## DUS3 tRNA-dihydrouridine(47) synthase [NAD(P)(+)] in Saccharomyces cerevisiae

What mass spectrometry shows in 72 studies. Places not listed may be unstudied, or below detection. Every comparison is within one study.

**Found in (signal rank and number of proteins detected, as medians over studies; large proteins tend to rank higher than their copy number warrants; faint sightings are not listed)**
- cultured cells: #1200 of 3400 (62 studies, middle half 1000 to 1500)
- colonies: #1600 of 2500 (1 study)

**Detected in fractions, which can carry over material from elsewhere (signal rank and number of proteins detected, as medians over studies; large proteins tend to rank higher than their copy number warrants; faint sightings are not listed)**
- cultured cells, chromatin: #420 of 4300 (2 studies, 360 to 490)
- cultured cells, cytosol: #520 of 2600 (1 study)
- cultured cells, nucleus: #610 of 3400 (1 study)

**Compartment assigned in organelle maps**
- nucleus: yeast cells

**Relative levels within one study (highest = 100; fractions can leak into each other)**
- fractions of cultured cells: whole 100, crude membranes 44, carbonate-washed membranes 36, ER membranes, Rtn1 immunoisolation 22
- fractions of cultured cells: cytosol 100, 3,000 g pellet 34, 1,000 g pellet 31, 6,000 g pellet 28, down to 78,000 g pellet 6

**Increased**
- Hsf1 depletion with Msn2/Msn4 deletion vs wild type, at 37 °C for 60 min [Saccharomyces cerevisiae cells]: 1.7-fold (n=3)
- 2 h recovery vs YPE growth, wild type [Saccharomyces cerevisiae cells]: 1.5-fold (n=3)

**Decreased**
- tunicamycin (4 h) vs untreated [wild-type Saccharomyces cerevisiae cells grown in SCD medium]: 2-fold (n=4)
- tunicamycin (4 h) vs untreated, in rpn4 deletion cells [wild-type Saccharomyces cerevisiae cells grown in SCD medium]: 1.8-fold (n=4)
- 46 °C for 10 min vs 25 °C [soluble fraction of Saccharomyces cerevisiae cultures]: 2.1-fold (n=3)
- 46 °C for 30 min vs 25 °C [soluble fraction of Saccharomyces cerevisiae cultures]: 3.2-fold (n=3)
- 42 °C for 60 min vs 25 °C, Hsf1-depleted Msn2/4-deleted cells [Saccharomyces cerevisiae cells]: 3-fold (n=3)
- Hsf1 depletion with Msn2/Msn4 deletion vs wild type, at 42 °C for 60 min [Saccharomyces cerevisiae cells]: 2.5-fold (n=3)
- 10 h vs 0 h in sporulation medium [diploid SK1 budding yeast cells]: 1.5-fold (n=3)
- 8 mM DTT (2 h) vs untreated [whole-cell homogenate of Saccharomyces cerevisiae (strain SSY122) cells grown in SCD medium]: 1.7-fold (n=3)
- 2 ug/ml tunicamycin (3 h) vs untreated [whole-cell homogenate of Saccharomyces cerevisiae (strain SSY122) cells grown in SCD medium]: 2-fold (n=3)
- ethanol vs glucose as carbon source, wild type [Saccharomyces cerevisiae cells]: 1.6-fold (n=4)

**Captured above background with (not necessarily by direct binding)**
- Pab1-TAP pull-down vs total extract [TAP-tag purifications from Saccharomyces cerevisiae cells vs total protein extract of Saccharomyces cerevisiae cells]: 4.2-fold (n=3)
- FLAG-tagged Jlp2 pull-down vs HA-tagged Jlp2 control [anti-FLAG pull-downs from Saccharomyces cerevisiae cells]: 6.2-fold (n=4)

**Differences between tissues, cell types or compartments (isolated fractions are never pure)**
- pellet vs supernatant fraction, unstressed [high-speed sedimentation fractions of cross-linked lysate of Saccharomyces cerevisiae cells expressing Myc-tagged Tpk3]: 4.1-fold higher (n=3)
- Elo3-isolated ER membranes vs whole cell lysate [Saccharomyces cerevisiae cells expressing Elo3 bait grown in SCD complete medium]: 2.7-fold lower (n=3)
- Rtn1-isolated ER membranes vs whole cell lysate [Saccharomyces cerevisiae cells expressing Rtn1 bait grown in SCD complete medium]: 3.2-fold lower (n=3)

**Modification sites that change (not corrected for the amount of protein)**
- T23 phosphorylation (Q06053): nocodazole mitotic arrest (90 min) vs early S-phase (30 min) after release from G1 [W303 Saccharomyces cerevisiae cells synchronized in G1 with alpha factor and released]: 1.9-fold higher (n=3)
- T237 phosphorylation (Q06053): 8 days of starvation vs exponential growth, both untreated [Saccharomyces cerevisiae cells grown in SD medium]: 5.7-fold higher (n=3)
- T237 phosphorylation (Q06053): heat shock vs exponential growth, both untreated [Saccharomyces cerevisiae cells grown in SD medium]: 4.3-fold higher (n=3)
- T237 phosphorylation (Q06053): nitrogen starvation vs exponential growth, wild type [Saccharomyces cerevisiae wild-type cells grown in synthetic dextrose complete medium]: 2.1-fold lower (n=6)
- T237 phosphorylation (Q06053): starvation vs exponential growth [Saccharomyces cerevisiae BY4741 cells]: 15-fold higher (n=2)